## Oryctolagus cuniculus CYB5A – Cytochrome b5

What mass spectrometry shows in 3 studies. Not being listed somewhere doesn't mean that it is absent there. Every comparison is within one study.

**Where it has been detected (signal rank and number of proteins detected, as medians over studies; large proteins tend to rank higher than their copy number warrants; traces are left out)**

- liver  rank 160 of 1100 (1 study)
- liver (Oryctolagus cuniculus with Rabbit haemorrhagic disease virus)  rank 240 of 1200 (1 study)
- adipose-derived mesenchymal stem cells  rank 660 of 1800 (1 study)
- heart left ventricle  rank 1400 of 4300 (1 study)